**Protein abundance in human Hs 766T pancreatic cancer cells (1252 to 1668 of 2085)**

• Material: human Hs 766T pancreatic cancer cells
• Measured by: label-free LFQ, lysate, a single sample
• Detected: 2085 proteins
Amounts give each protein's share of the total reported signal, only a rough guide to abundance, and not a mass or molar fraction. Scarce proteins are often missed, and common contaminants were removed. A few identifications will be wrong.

DNAJC3 (DnaJ homolog subfamily C member 3): 59 ppm; P3H1 (Prolyl 3-hydroxylase 1): 59 ppm; GIGYF2 (GRB10-interacting GYF protein 2): 59 ppm; MRTO4 (mRNA turnover protein 4 homolog): 58 ppm; SURF4 (Surfeit locus protein 4): 58 ppm; SERPINF1 (Pigment epithelium-derived factor): 58 ppm; GNG5 (Guanine nucleotide-binding protein G(I)/G(S)/G(O) subunit gamma-5): 58 ppm; MT-CO2 (Cytochrome c oxidase subunit 2): 58 ppm; LMAN1 (Protein ERGIC-53): 58 ppm.
NAXE (NAD(P)H-hydrate epimerase): 58 ppm; DIS3 (Exosome complex exonuclease RRP44): 58 ppm; SAE1 (SUMO-activating enzyme subunit 1): 58 ppm; TNS3/TNS2 (Tensin-3): 58 ppm; SAMD9 (Sterile alpha motif domain-containing protein 9): 58 ppm; CAB39/CAB39L (Calcium-binding protein 39): 58 ppm; PRRC1 (Protein PRRC1): 58 ppm; NAA50 (N-alpha-acetyltransferase 50): 57 ppm; AK1/AK5 (Adenylate kinase isoenzyme 1): 57 ppm.
SEC22B (Vesicle-trafficking protein SEC22b): 57 ppm; AP3D1 (AP-3 complex subunit delta-1): 57 ppm; UFL1 (E3 UFM1-protein ligase 1): 57 ppm; BCCIP (BRCA2 and CDKN1A-interacting protein): 57 ppm; HCFC1/HCFC2 (Host cell factor 1): 57 ppm; IMUP (Immortalization up-regulated protein): 57 ppm; TM9SF2 (Transmembrane 9 superfamily member 2): 57 ppm; ABHD14B (Putative protein-lysine deacylase ABHD14B): 56 ppm; CELF1/CELF2 (CUGBP Elav-like family member 1): 56 ppm.
CPSF7 (Cleavage and polyadenylation specificity factor subunit 7): 56 ppm; SLC25A11 (Mitochondrial 2-oxoglutarate/malate carrier protein): 56 ppm; GNPDA1/GNPDA2 (Glucosamine-6-phosphate deaminase 1): 56 ppm; ACBD3 (Golgi resident protein GCP60): 56 ppm; DYNC1LI1 (Cytoplasmic dynein 1 light intermediate chain 1): 56 ppm; RPA3 (Replication protein A 14 kDa subunit): 56 ppm; AHCYL1/AHCYL2 (S-adenosylhomocysteine hydrolase-like protein 1): 55 ppm; ATP6V1H (V-type proton ATPase subunit H): 55 ppm; SNRPB2 (U2 small nuclear ribonucleoprotein B''): 55 ppm.
NCBP1 (Nuclear cap-binding protein subunit 1): 55 ppm; ATP6V1G1/ATP6V1G2 (V-type proton ATPase subunit G 1): 55 ppm; DDX39A (ATP-dependent RNA helicase DDX39A): 55 ppm; NDRG3 (Protein NDRG3): 55 ppm; OPA1 (Dynamin-like GTPase OPA1, mitochondrial): 55 ppm; NNT (NAD(P) transhydrogenase, mitochondrial): 54 ppm; DRG1 (Developmentally-regulated GTP-binding protein 1): 54 ppm; CRKL (Crk-like protein): 54 ppm; RAP1GDS1 (Rap1 GTPase-GDP dissociation stimulator 1): 54 ppm.
NMT1 (Glycylpeptide N-tetradecanoyltransferase 1): 54 ppm; EIF4A2 (Eukaryotic initiation factor 4A-II): 53 ppm; MCCC2 (Methylcrotonoyl-CoA carboxylase beta chain, mitochondrial): 53 ppm; TIPRL (TIP41-like protein): 53 ppm; PPIF (Peptidyl-prolyl cis-trans isomerase F, mitochondrial): 53 ppm; SMAP (Small acidic protein): 53 ppm; FBLN1 (Fibulin-1): 53 ppm; INPP1 (Inositol polyphosphate 1-phosphatase): 53 ppm; TIMM44 (Mitochondrial import inner membrane translocase subunit TIM44): 52 ppm.
ETHE1 (Persulfide dioxygenase ETHE1, mitochondrial): 52 ppm; HGH1 (Protein HGH1 homolog): 52 ppm; ITGAV (Integrin alpha-V): 52 ppm; RRP12 (RRP12-like protein): 52 ppm; PDCD10 (Programmed cell death protein 10): 52 ppm; ARL8B (ADP-ribosylation factor-like protein 8B): 52 ppm; NOP56 (Nucleolar protein 56): 52 ppm; WDR12 (Ribosome biogenesis protein WDR12): 52 ppm; PLAT (Tissue-type plasminogen activator): 52 ppm.
HMGB3 (High mobility group protein B3): 52 ppm; VPS4B/FIGNL1 (Vacuolar protein sorting-associated protein 4B): 52 ppm; CARHSP1 (Calcium-regulated heat-stable protein 1): 51 ppm; UGGT1 (UDP-glucose:glycoprotein glucosyltransferase 1): 51 ppm; MMP14/MMP24 (Matrix metalloproteinase-14): 51 ppm; RAP2B (Ras-related protein Rap-2b): 51 ppm; PSMB8 (Proteasome subunit beta type-8): 51 ppm; SH3GLB1 (Endophilin-B1): 51 ppm; NENF (Neudesin): 51 ppm.
DPY30 (Protein dpy-30 homolog): 51 ppm; SRRM1 (Serine/arginine repetitive matrix protein 1): 51 ppm; TAF15 (TATA-binding protein-associated factor 2N): 50 ppm; LAMC1 (Laminin subunit gamma-1): 50 ppm; TMED10 (Transmembrane emp24 domain-containing protein 10): 50 ppm; AP2M1 (AP-2 complex subunit mu): 50 ppm; FAM98B (Protein FAM98B): 50 ppm; CNP (2',3'-cyclic-nucleotide 3'-phosphodiesterase): 50 ppm; AP1M1 (AP-1 complex subunit mu-1): 50 ppm.
XPO5 (Exportin-5): 50 ppm; ATP1B1 (Sodium/potassium-transporting ATPase subunit beta-1): 50 ppm; GET3 (ATPase GET3): 50 ppm; CD109 (CD109 antigen): 50 ppm; BTF3L4 (Transcription factor BTF3 homolog 4): 50 ppm; ACTL6A/ACTL6B (Actin-like protein 6A): 50 ppm; EDC4 (Enhancer of mRNA-decapping protein 4): 50 ppm; NCAPD2 (Condensin complex subunit 1): 50 ppm; ARL1 (ADP-ribosylation factor-like protein 1): 50 ppm.
NRDC (Nardilysin): 49 ppm; PRPF4 (U4/U6 small nuclear ribonucleoprotein Prp4): 49 ppm; NT5C2 (Cytosolic purine 5'-nucleotidase): 49 ppm; SF3B5 (Splicing factor 3B subunit 5): 49 ppm; MGLL (Monoglyceride lipase): 49 ppm; ZNF326 (DBIRD complex subunit ZNF326): 49 ppm; OGA (Protein O-GlcNAcase): 49 ppm; DNAJA3 (DnaJ homolog subfamily A member 3, mitochondrial): 49 ppm; PPA2 (Inorganic pyrophosphatase 2, mitochondrial): 49 ppm.
SNRNP40 (U5 small nuclear ribonucleoprotein 40 kDa protein): 49 ppm; ERGIC1 (Endoplasmic reticulum-Golgi intermediate compartment protein 1): 49 ppm; QDPR (Dihydropteridine reductase): 49 ppm; AFDN (Afadin): 49 ppm; AK3 (GTP:AMP phosphotransferase AK3, mitochondrial): 49 ppm; RRS1 (Ribosome biogenesis regulatory protein homolog): 49 ppm; ANLN (Anillin): 48 ppm; DOCK9 (Dedicator of cytokinesis protein 9): 48 ppm; LSM7 (U6 snRNA-associated Sm-like protein LSm7): 48 ppm.
NUCB2 (Nucleobindin-2): 48 ppm; YTHDF3 (YTH domain-containing family protein 3): 48 ppm; ITM2B (Integral membrane protein 2B): 48 ppm; PML (Protein PML): 48 ppm; GIPC1/GIPC3 (PDZ domain-containing protein GIPC1): 48 ppm; NUCB1 (Nucleobindin-1): 48 ppm; FGFBP1 (Fibroblast growth factor-binding protein 1): 48 ppm; SNX2 (Sorting nexin-2): 48 ppm; TUBB3 (Tubulin beta-3 chain): 48 ppm.
ENSA (Alpha-endosulfine): 48 ppm; LSM8 (U6 snRNA-associated Sm-like protein LSm8): 47 ppm; DNAJB11 (DnaJ homolog subfamily B member 11): 47 ppm; RCN2 (Reticulocalbin-2): 47 ppm; PITRM1 (Presequence protease, mitochondrial): 47 ppm; DNPH1 (5-hydroxymethyl-dUMP N-hydrolase): 47 ppm; SCAMP3 (Secretory carrier-associated membrane protein 3): 47 ppm; PNPT1 (Polyribonucleotide nucleotidyltransferase 1, mitochondrial): 46 ppm; JUP (Junction plakoglobin): 46 ppm.
SDF4 (45 kDa calcium-binding protein): 46 ppm; PCDH1 (Protocadherin-1): 46 ppm; NCKAP1 (Nck-associated protein 1): 46 ppm; CARM1 (Histone-arginine methyltransferase CARM1): 46 ppm; CKS1B (Cyclin-dependent kinases regulatory subunit 1): 46 ppm; NPC2 (NPC intracellular cholesterol transporter 2): 46 ppm; DCK (Deoxycytidine kinase): 46 ppm; APP (Amyloid-beta precursor protein): 46 ppm; AKR7A2 (Aflatoxin B1 aldehyde reductase member 2): 46 ppm.
UFD1 (Ubiquitin recognition factor in ER-associated degradation protein 1): 45 ppm; CAVIN3 (Caveolae-associated protein 3): 45 ppm; CLINT1 (Clathrin interactor 1): 45 ppm; IST1 (IST1 homolog): 45 ppm; GSTM3 (Glutathione S-transferase Mu 3): 45 ppm; ERLIN2 (Erlin-2): 45 ppm; PRPF40A (Pre-mRNA-processing factor 40 homolog A): 45 ppm; DDX42 (ATP-dependent RNA helicase DDX42): 45 ppm; JPT1 (Jupiter microtubule associated homolog 1): 45 ppm.
ARPC5L (Actin-related protein 2/3 complex subunit 5-like protein): 45 ppm; DNAJC7 (DnaJ homolog subfamily C member 7): 45 ppm; SSR1 (Translocon-associated protein subunit alpha): 45 ppm; IMPA1 (Inositol monophosphatase 1): 45 ppm; NCAPG (Condensin complex subunit 3): 45 ppm; ATP5MG/ATP5MGL (ATP synthase F(0) complex subunit g, mitochondrial): 45 ppm; G3BP2 (Ras GTPase-activating protein-binding protein 2): 44 ppm; VTA1 (Vacuolar protein sorting-associated protein VTA1 homolog): 44 ppm; ALDH3A2 (Aldehyde dehydrogenase family 3 member A2): 44 ppm.
PSMG1 (Proteasome assembly chaperone 1): 44 ppm; AGPS (Alkyldihydroxyacetonephosphate synthase, peroxisomal): 44 ppm; WDR77 (Methylosome protein WDR77): 44 ppm; BAG6 (Large proline-rich protein BAG6): 44 ppm; CHMP5 (Charged multivesicular body protein 5): 44 ppm; TXLNA (Alpha-taxilin): 44 ppm; UBR4 (E3 ubiquitin-protein ligase UBR4): 43 ppm; MET/FRK/MST1R (Hepatocyte growth factor receptor): 43 ppm; PARVA (Alpha-parvin): 43 ppm.
MRE11 (Double-strand break repair protein MRE11): 43 ppm; PDP1 ([Pyruvate dehydrogenase [acetyl-transferring]]-phosphatase 1, mitochondrial): 43 ppm; SF3B6 (Splicing factor 3B subunit 6): 43 ppm; GRN (Progranulin): 43 ppm; PPP1R14A (Protein phosphatase 1 regulatory subunit 14A): 43 ppm; TNPO3 (Transportin-3): 43 ppm; SPAG9 (C-Jun-amino-terminal kinase-interacting protein 4): 43 ppm; LUZP1 (Leucine zipper protein 1): 43 ppm; SRSF5 (Serine/arginine-rich splicing factor 5): 42 ppm.
FAM3C (Protein FAM3C): 42 ppm; DCPS (m7GpppX diphosphatase): 42 ppm; S100P (Protein S100-P): 42 ppm; CARS1 (Cysteine--tRNA ligase, cytoplasmic): 42 ppm; PCNP (PEST proteolytic signal-containing nuclear protein): 42 ppm; PTGES2 (Prostaglandin E synthase 2): 42 ppm; RAE1 (mRNA export factor RAE1): 42 ppm; ACOT9 (Acyl-coenzyme A thioesterase 9, mitochondrial): 42 ppm; ASMTL (Probable bifunctional dTTP/UTP pyrophosphatase/methyltransferase protein): 42 ppm.
NDUFS2 (NADH dehydrogenase [ubiquinone] iron-sulfur protein 2, mitochondrial): 41 ppm; PPL/ABT1/CEP78 (Periplakin): 41 ppm; CD47 (Leukocyte surface antigen CD47): 41 ppm; PGP (Glycerol-3-phosphate phosphatase): 41 ppm; CFL2 (Cofilin-2): 41 ppm; CLEC2B (C-type lectin domain family 2 member B): 41 ppm; UROD (Uroporphyrinogen decarboxylase): 41 ppm; NUP214 (Nuclear pore complex protein Nup214): 41 ppm; TJP1 (Tight junction protein 1): 40 ppm.
NCAPH (Condensin complex subunit 2): 40 ppm; LUC7L3 (Luc7-like protein 3): 40 ppm; PSPH (Phosphoserine phosphatase): 40 ppm; NPM3 (Nucleoplasmin-3): 40 ppm; SNX6 (Sorting nexin-6): 40 ppm; UBA3 (NEDD8-activating enzyme E1 catalytic subunit): 40 ppm; MTHFD1L (Monofunctional C1-tetrahydrofolate synthase, mitochondrial): 40 ppm; PPP6C (Serine/threonine-protein phosphatase 6 catalytic subunit): 40 ppm; DFFA (DNA fragmentation factor subunit alpha): 40 ppm.
NOMO2/NOMO3 (BOS complex subunit NOMO2): 39 ppm; GNL3 (Guanine nucleotide-binding protein-like 3): 39 ppm; NUP98 (Nuclear pore complex protein Nup98-Nup96): 39 ppm; KPNA1 (Importin subunit alpha-5): 39 ppm; CNOT1 (CCR4-NOT transcription complex subunit 1): 39 ppm; ATP6V0D1 (V-type proton ATPase subunit d 1): 39 ppm; GNAI3 (Guanine nucleotide-binding protein G(i) subunit alpha-3): 39 ppm; MRPS22 (Small ribosomal subunit protein mS22): 39 ppm; SFXN3 (Sideroflexin-3): 39 ppm.
RER1 (Protein RER1): 39 ppm; CSTB (Cystatin-B): 39 ppm; COX7A2 (Cytochrome c oxidase subunit 7A2, mitochondrial): 39 ppm; MTREX (Exosome RNA helicase MTR4): 39 ppm; DNAAF5 (Dynein axonemal assembly factor 5): 38 ppm; NFKB2 (Nuclear factor NF-kappa-B p100 subunit): 38 ppm; GPD2 (Glycerol-3-phosphate dehydrogenase, mitochondrial): 38 ppm; GRWD1 (Glutamate-rich WD repeat-containing protein 1): 38 ppm; AGRN (Agrin): 38 ppm.
SEC23B (Protein transport protein Sec23B): 38 ppm; HSDL2 (Hydroxysteroid dehydrogenase-like protein 2): 38 ppm; ABHD10 (Palmitoyl-protein thioesterase ABHD10, mitochondrial): 37 ppm; RRM2 (Ribonucleoside-diphosphate reductase subunit M2): 37 ppm; ADAR (Double-stranded RNA-specific adenosine deaminase): 37 ppm; FIS1 (Mitochondrial fission 1 protein): 37 ppm; HSD17B12 (Very-long-chain 3-oxoacyl-CoA reductase): 37 ppm; TMX1 (Thioredoxin-related transmembrane protein 1): 37 ppm; BCAS2 (Pre-mRNA-splicing factor SPF27): 37 ppm.
RHEB (GTP-binding protein Rheb): 37 ppm; RBM25 (RNA-binding protein 25): 37 ppm; DCTN3 (Dynactin subunit 3): 37 ppm; HCCS (Holocytochrome c-type synthase): 37 ppm; NAE1 (NEDD8-activating enzyme E1 regulatory subunit): 37 ppm; STK4 (Serine/threonine-protein kinase 4): 37 ppm; RFC4 (Replication factor C subunit 4): 37 ppm; DNPEP (Aspartyl aminopeptidase): 37 ppm; SF3A2 (Splicing factor 3A subunit 2): 37 ppm.
NOL3 (Nucleolar protein 3): 37 ppm; TCERG1/CBLL1/TCERG1L (Transcription elongation regulator 1): 36 ppm; CCDC86 (Coiled-coil domain-containing protein 86): 36 ppm; UFC1 (Ubiquitin-fold modifier-conjugating enzyme 1): 36 ppm; OGT (UDP-N-acetylglucosamine--peptide N-acetylglucosaminyltransferase 110 kDa subunit): 36 ppm; ATL3 (Atlastin-3): 36 ppm; GOLPH3 (Golgi phosphoprotein 3): 36 ppm; ZNRD2 (Protein ZNRD2): 36 ppm; PQBP1 (Polyglutamine-binding protein 1): 36 ppm.
PSMG2 (Proteasome assembly chaperone 2): 36 ppm; FKBP15 (FK506-binding protein 15): 36 ppm; RBM4 (RNA-binding protein 4): 36 ppm; ITPK1 (Inositol-tetrakisphosphate 1-kinase): 36 ppm; NHP2 (H/ACA ribonucleoprotein complex subunit 2): 35 ppm; PGRMC1 (Membrane-associated progesterone receptor component 1): 35 ppm; PRPF6 (Pre-mRNA-processing factor 6): 35 ppm; NIBAN1 (Protein Niban 1): 35 ppm; USP9X/USP9Y (Ubiquitin carboxyl-terminal hydrolase 9X): 35 ppm.
SCFD1 (Sec1 family domain-containing protein 1): 35 ppm; RUFY1/RUFY3 (RUN and FYVE domain-containing protein 1): 35 ppm; NUP160 (Nuclear pore complex protein Nup160): 35 ppm; CIRBP (Cold-inducible RNA-binding protein): 35 ppm; RHOG/RHOJ/RHOQ (Rho-related GTP-binding protein RhoG): 35 ppm; CLNS1A (Methylosome subunit pICln): 35 ppm; LSM3 (U6 snRNA-associated Sm-like protein LSm3): 35 ppm; HM13 (Signal peptide peptidase): 35 ppm; IGFBP4 (Insulin-like growth factor-binding protein 4): 35 ppm.
PRPSAP1 (Phosphoribosyl pyrophosphate synthase-associated protein 1): 35 ppm; ESYT2 (Extended synaptotagmin-2): 35 ppm; NOSIP (Nitric oxide synthase-interacting protein): 35 ppm; KRAS (GTPase KRas): 35 ppm; STAM (Signal transducing adapter molecule 1): 35 ppm; ATP5ME (ATP synthase F(0) complex subunit e, mitochondrial): 35 ppm; PTPN1 (Tyrosine-protein phosphatase non-receptor type 1): 35 ppm; YTHDF2 (YTH domain-containing family protein 2): 35 ppm; RBMS2 (RNA-binding motif, single-stranded-interacting protein 2): 34 ppm.
SEC61A1/SEC61A2 (Protein transport protein Sec61 subunit alpha isoform 1): 34 ppm; RALB (Ras-related protein Ral-B): 34 ppm; PPP3CA/PPP3CB/PPP3CC (Protein phosphatase 3 catalytic subunit alpha): 34 ppm; GCSH (Glycine cleavage system H protein, mitochondrial): 34 ppm; RAB21 (Ras-related protein Rab-21): 34 ppm; ZPR1 (Zinc finger protein ZPR1): 34 ppm; EXOSC7 (Exosome complex component RRP42): 34 ppm; POFUT1 (GDP-fucose protein O-fucosyltransferase 1): 34 ppm; SEC61B (Protein transport protein Sec61 subunit beta): 34 ppm.
RABGGTB (Geranylgeranyl transferase type-2 subunit beta): 34 ppm; PGM3 (Phosphoacetylglucosamine mutase): 34 ppm; POGLUT3 (Protein O-glucosyltransferase 3): 34 ppm; MRPL1 (Large ribosomal subunit protein uL1m): 34 ppm; MAGED2/TRO (Melanoma-associated antigen D2): 34 ppm; SART1 (U4/U6.U5 tri-snRNP-associated protein 1): 34 ppm; SMARCA5 (SWI/SNF-related matrix-associated actin-dependent regulator of chromatin subfamily A member 5): 34 ppm; RPA2 (Replication protein A 32 kDa subunit): 34 ppm; FKBP9/FKBP9P1 (Peptidyl-prolyl cis-trans isomerase FKBP9): 34 ppm.
PLBD1 (Phospholipase B-like 1): 34 ppm; AP3B1/AP3B2 (AP-3 complex subunit beta-1): 33 ppm; CDC5L (Cell division cycle 5-like protein): 33 ppm; PLCG1 (1-phosphatidylinositol 4,5-bisphosphate phosphodiesterase gamma-1): 33 ppm; ITGA2 (Integrin alpha-2): 33 ppm; OSTF1 (Osteoclast-stimulating factor 1): 33 ppm; VAPA (Vesicle-associated membrane protein-associated protein A): 33 ppm; DAP3 (Small ribosomal subunit protein mS29): 33 ppm; TRA2A (Transformer-2 protein homolog alpha): 33 ppm.
MTDH (Protein LYRIC): 33 ppm; EMD (Emerin): 33 ppm; TBL3 (Transducin beta-like protein 3): 33 ppm; EGFR/ERBB2 (Epidermal growth factor receptor): 33 ppm; DDX27 (Probable ATP-dependent RNA helicase DDX27): 33 ppm; CTSA (Lysosomal protective protein): 33 ppm; PCID2 (PCI domain-containing protein 2): 33 ppm; TRMT10C (tRNA methyltransferase 10 homolog C): 33 ppm; POP1 (Ribonucleases P/MRP protein subunit POP1): 33 ppm.
LACTB2 (Endoribonuclease LACTB2): 33 ppm; SON (Protein SON): 33 ppm; FAF1 (FAS-associated factor 1): 33 ppm; TBC1D2 (TBC1 domain family member 2A): 33 ppm; PC (Pyruvate carboxylase, mitochondrial): 32 ppm; RO60 (RNA-binding protein RO60): 32 ppm; CCDC124 (Coiled-coil domain-containing protein 124): 32 ppm; FTSJ3 (pre-rRNA 2'-O-ribose RNA methyltransferase FTSJ3): 32 ppm; NUBP2 (Cytosolic Fe-S cluster assembly factor NUBP2): 32 ppm.
GEMIN5 (Gem-associated protein 5): 32 ppm; RTF2 (Replication termination factor 2): 32 ppm; ARFGEF2 (Brefeldin A-inhibited guanine nucleotide-exchange protein 2): 32 ppm; APLP2 (Amyloid beta precursor like protein 2): 32 ppm; MOV10 (Helicase MOV-10): 32 ppm; DCUN1D1 (DCN1-like protein 1): 32 ppm; TSPO (Translocator protein): 32 ppm; NDUFB10 (NADH dehydrogenase [ubiquinone] 1 beta subcomplex subunit 10): 32 ppm; NDUFAF3 (NADH dehydrogenase [ubiquinone] 1 alpha subcomplex assembly factor 3): 32 ppm.
C11orf54 (Ester hydrolase C11orf54): 32 ppm; NUP50 (Nuclear pore complex protein Nup50): 32 ppm; TBCE/CHTF18 (Tubulin-specific chaperone E): 32 ppm; RFC2 (Replication factor C subunit 2): 32 ppm; ARPC1A (Actin-related protein 2/3 complex subunit 1A): 32 ppm; TOP1/TOP1MT (DNA topoisomerase 1): 31 ppm; TIMM13 (Mitochondrial import inner membrane translocase subunit Tim13): 31 ppm; LDLR (Low-density lipoprotein receptor): 31 ppm; FHL3 (Four and a half LIM domains protein 3): 31 ppm.
KIF11 (Kinesin-like protein KIF11): 31 ppm; GAR1 (H/ACA ribonucleoprotein complex subunit 1): 31 ppm; CSNK1A1/CSNK1A1L (Casein kinase I isoform alpha): 31 ppm; RAB35 (Ras-related protein Rab-35): 31 ppm; HEBP2 (Heme-binding protein 2): 31 ppm; GNG12 (Guanine nucleotide-binding protein G(I)/G(S)/G(O) subunit gamma-12): 31 ppm; SNW1 (SNW domain-containing protein 1): 31 ppm; SMU1 (WD40 repeat-containing protein SMU1): 31 ppm; PES1 (Pescadillo homolog): 31 ppm.
ARFGAP2 (ADP-ribosylation factor GTPase-activating protein 2): 31 ppm; RPE/RPEL1 (Ribulose-phosphate 3-epimerase): 31 ppm; RRAS (Ras-related protein R-Ras): 31 ppm; TICAM2/TMED7 (TIR domain-containing adapter molecule 2): 31 ppm; BUD31 (Protein BUD31 homolog): 31 ppm; ATP6V1F (V-type proton ATPase subunit F): 31 ppm; DPP9 (Dipeptidyl peptidase 9): 31 ppm; MAP2K2 (Dual specificity mitogen-activated protein kinase kinase 2): 31 ppm; COPS7B (COP9 signalosome complex subunit 7b): 31 ppm.
SRSF11 (Serine/arginine-rich splicing factor 11): 31 ppm; HP1BP3 (Heterochromatin protein 1-binding protein 3): 31 ppm; UNC45A (Protein unc-45 homolog A): 31 ppm; PSMD9 (26S proteasome non-ATPase regulatory subunit 9): 30 ppm; FDXR (NADPH:adrenodoxin oxidoreductase, mitochondrial): 30 ppm; CDK5RAP3 (CDK5 regulatory subunit-associated protein 3): 30 ppm; HIBADH (3-hydroxyisobutyrate dehydrogenase, mitochondrial): 30 ppm; NMD3 (60S ribosomal export protein NMD3): 30 ppm; NUP62 (Nuclear pore glycoprotein p62): 30 ppm.
PURA (Transcriptional activator protein Pur-alpha): 30 ppm; SPCS2 (Signal peptidase complex subunit 2): 30 ppm; SULT1A4/SULT1A3/SULT1A1 (Sulfotransferase 1A4): 30 ppm; ADISSP (Adipose-secreted signaling protein): 30 ppm; DNAJC10 (DnaJ homolog subfamily C member 10): 30 ppm; TRIO (Triple functional domain protein): 30 ppm; LIMS1/LIMS3 (LIM and senescent cell antigen-like-containing domain protein 1): 30 ppm; AFM (Afamin): 30 ppm; OGFR (Opioid growth factor receptor): 30 ppm.
LAMTOR5 (Ragulator complex protein LAMTOR5): 29 ppm; IFI35 (Interferon-induced 35 kDa protein): 29 ppm; FERMT2 (Fermitin family homolog 2): 29 ppm; HMBS (Porphobilinogen deaminase): 29 ppm; HGS (Hepatocyte growth factor-regulated tyrosine kinase substrate): 29 ppm; DERL1 (Derlin-1): 29 ppm; NOC2L (Nucleolar complex protein 2 homolog): 29 ppm; RGS10 (Regulator of G-protein signaling 10): 29 ppm; TBCD (Tubulin-specific chaperone D): 29 ppm.
RTN3 (Reticulon-3): 29 ppm; ASS1 (Argininosuccinate synthase): 29 ppm; GYG1 (Glycogenin-1): 29 ppm; LRPAP1 (Alpha-2-macroglobulin receptor-associated protein): 29 ppm; MZT2A/MZT2B (Mitotic-spindle organizing protein 2A): 29 ppm; RRP9 (U3 small nucleolar RNA-interacting protein 2): 29 ppm; CIAO1 (Probable cytosolic iron-sulfur protein assembly protein CIAO1): 29 ppm; SEPTIN8 (Septin-8): 29 ppm; ATG3 (Ubiquitin-like-conjugating enzyme ATG3): 29 ppm.
ACAD9 (Complex I assembly factor ACAD9, mitochondrial): 28 ppm; PRKRA (Interferon-inducible double-stranded RNA-dependent protein kinase activator A): 28 ppm; IKBKG (NF-kappa-B essential modulator): 28 ppm; DLG1/DLG4 (Disks large homolog 1): 28 ppm; ME1 (NADP-dependent malic enzyme): 28 ppm; RBMS1/RBMS3 (RNA-binding motif, single-stranded-interacting protein 1): 28 ppm; OXSR1 (Serine/threonine-protein kinase OSR1): 28 ppm; ACP1 (Low molecular weight phosphotyrosine protein phosphatase): 28 ppm; AP2S1 (AP-2 complex subunit sigma): 28 ppm.
ARL3 (ADP-ribosylation factor-like protein 3): 28 ppm; PGM2 (Phosphopentomutase): 28 ppm; RAVER1 (Ribonucleoprotein PTB-binding 1): 28 ppm; CHMP1A (Charged multivesicular body protein 1a): 28 ppm; OCIAD2 (OCIA domain-containing protein 2): 28 ppm; EIF2B1 (Translation initiation factor eIF2B subunit alpha): 28 ppm; ELOVL1 (Very long chain fatty acid elongase 1): 28 ppm; ABCF1 (ATP-binding cassette sub-family F member 1): 28 ppm; MRRF (Ribosome-recycling factor, mitochondrial): 28 ppm.
SH3GLB2 (Endophilin-B2): 28 ppm; SOD2 (Superoxide dismutase [Mn], mitochondrial): 28 ppm; DRAP1 (Dr1-associated corepressor): 28 ppm; SMNDC1 (Survival of motor neuron-related-splicing factor 30): 28 ppm; SRSF4 (Serine/arginine-rich splicing factor 4): 28 ppm; DHX30 (ATP-dependent RNA helicase DHX30): 28 ppm; CDK6 (Cyclin-dependent kinase 6): 27 ppm; ACY1 (Aminoacylase-1): 27 ppm; NDUFV1 (NADH dehydrogenase [ubiquinone] flavoprotein 1, mitochondrial): 27 ppm.
NUP88 (Nuclear pore complex protein Nup88): 27 ppm; ACACA/ACACB (Acetyl-CoA carboxylase 1): 27 ppm; AFG3L2 (Mitochondrial inner membrane m-AAA protease component AFG3L2): 27 ppm.